HexCer with a 24:1 acyl chain

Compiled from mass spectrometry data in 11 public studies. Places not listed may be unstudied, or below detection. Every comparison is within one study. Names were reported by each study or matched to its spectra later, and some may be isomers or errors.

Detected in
  blood plasma (Homo sapiens): 3 studies
  blood serum (Homo sapiens): 1 study
  umbilical cord blood plasma (Homo sapiens): 1 study
  MCF-7 cells (Homo sapiens): 1 study
  T-47D cells (Homo sapiens): 1 study
  A549 cells (Homo sapiens): 1 study
  epididymal adipose tissue (Mus musculus): 1 study
  cerebral cortex (Mus musculus): 1 study
  liver (Mus musculus): 1 study
  skeletal muscle (Mus musculus): 1 study
  bone marrow-derived macrophages (Mus musculus): 1 study
  entorhinal cortex (Mus musculus): 1 study
  primary visual cortex (Mus musculus): 1 study

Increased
  TLR2 ligand (48 h) vs untreated — bone marrow-derived macrophages from male C57BL/6J mice — 2.5-fold (n=4)
  TLR3 ligand (48 h) vs untreated — bone marrow-derived macrophages from male C57BL/6J mice — 2-fold (n=4)
  TLR4 ligand (48 h) vs untreated — bone marrow-derived macrophages from male C57BL/6J mice — 1.6-fold (n=4)
  TLR7 ligand (48 h) vs untreated — bone marrow-derived macrophages from male C57BL/6J mice — 4-fold (n=4); this study has 4 more such comparisons
  TLR2 ligand (24 h) vs untreated — bone marrow-derived macrophages differentiated in culture from C57BL/6J mice — 2.1-fold (n=4)
  TLR3 ligand (24 h) vs untreated — bone marrow-derived macrophages differentiated in culture from C57BL/6J mice — 2.6-fold (n=4)
  TLR7 ligand (24 h) vs untreated — bone marrow-derived macrophages differentiated in culture from C57BL/6J mice — 2.9-fold (n=4)
  TLR9 ligand (24 h) vs untreated — bone marrow-derived macrophages differentiated in culture from C57BL/6J mice — 2.5-fold (n=4); this study has 5 more such comparisons
  TLR2 ligand (48 h) vs untreated, wild type — bone marrow-derived macrophages from C57BL/6J mice — 4-fold (n=4)
  TLR3 ligand (48 h) vs untreated, wild type — bone marrow-derived macrophages from C57BL/6J mice — 2.2-fold (n=3)
  TLR4 ligand (48 h) vs untreated, wild type — bone marrow-derived macrophages from C57BL/6J mice — 2.5-fold (n=4)
  TLR2 ligand (48 h) vs untreated, TRIF knockout — bone marrow-derived macrophages from C57BL/6J mice — 3.2-fold (n=4)
  TLR4 ligand (48 h) vs untreated, TRIF knockout — bone marrow-derived macrophages from C57BL/6J mice — 2.8-fold (n=3)
  TLR2 ligand (48 h) vs untreated — bone marrow-derived macrophages from C57BL/6J mice — 3.9-fold (n=4)
  TLR3 ligand (48 h) vs untreated — bone marrow-derived macrophages from C57BL/6J mice — 1.9-fold (n=4)
  TLR4 ligand (48 h) vs untreated — bone marrow-derived macrophages from C57BL/6J mice — 1.7-fold (n=4)
  TLR7 ligand (48 h) vs untreated — bone marrow-derived macrophages from C57BL/6J mice — 3.3-fold (n=4); this study has 2 more such comparisons
  interferon-beta vs untreated — bone marrow-derived macrophages from C57BL/6J mice, wild-type — 1.7-fold (n=4)
  interferon-gamma vs untreated — bone marrow-derived macrophages from C57BL/6J mice, wild-type — 2.2-fold (n=4)
  TLR3 ligand vs untreated — bone marrow-derived macrophages from C57BL/6J mice, wild-type — 2-fold (n=4)
  TLR4 ligand vs untreated — bone marrow-derived macrophages from C57BL/6J mice, wild-type — 2.7-fold (n=4); this study has 2 more such comparisons
  aged (112 weeks) vs young (8 weeks) — liver of male C57BL/6J mice — 1.7-fold (n=5)
  aged (112 weeks) vs young (8 weeks) — femoral muscle of male C57BL/6J mice — 2.3-fold (n=5)

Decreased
  NRF2 Neh4,5 mutant vs luciferase construct, both with doxycycline — human A549 lung cancer cells with doxycycline-inducible NRF2 shRNA and rescue construct — 1.7-fold (n=4)
  TLR4 ligand plus interferon-gamma vs untreated, in IFNAR knockout cells — bone marrow-derived macrophages from C57BL/6J mice, IFNAR knockout — 2.3-fold (n=4)
  giredestrant (7 days) vs DMSO — human MCF-7 breast cancer cells — 2.1-fold (n=4)
  giredestrant (14 days) vs DMSO — human MCF-7 breast cancer cells — 2.6-fold (n=4)
  giredestrant (1 nM, 7 days) vs DMSO — human MCF-7 breast cancer cells — 1.6-fold (n=4)